Title: Plasmodium falciparum PF3D7_1125500 Small nuclear ribonucleoprotein Sm D1

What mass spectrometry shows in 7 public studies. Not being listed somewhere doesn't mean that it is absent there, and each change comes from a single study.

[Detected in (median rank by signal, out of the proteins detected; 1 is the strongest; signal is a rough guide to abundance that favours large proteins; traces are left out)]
- cultured cells [#470 of 3800 (2 studies, 400 to 540)]
- asexual blood stage (Plasmodium falciparum with Homo sapiens) [#750 of 5900 (1 study)]
- stage V gametocytes [#1100 of 2300 (1 study)]
- gametocytes [#1600 of 4300 (1 study)]

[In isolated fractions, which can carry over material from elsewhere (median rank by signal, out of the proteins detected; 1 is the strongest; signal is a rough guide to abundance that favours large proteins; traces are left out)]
- gametocytes, 35-45% sucrose fraction [#140 of 1700 (1 study)]
- gametocytes, 25-35% sucrose fraction [#190 of 1600 (1 study)]
- gametocytes, 45-60% sucrose fraction [#360 of 1700 (1 study)]

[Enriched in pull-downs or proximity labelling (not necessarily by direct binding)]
- GEXP15-HA-GFP IP vs parental strain IP — anti-GFP immunoprecipitates from soluble extracts of Plasmodium falciparum 3D7 late trophozoites and schizonts — 2.5x (n=3)
- PfSAMS-GFP-BirA pull-down vs wild-type NF54 control pull-down — streptavidin pull-downs from schizont-stage Plasmodium falciparum NF54 parasites cultured in human erythrocytes — quantified only in PfSAMS BioID (n=3)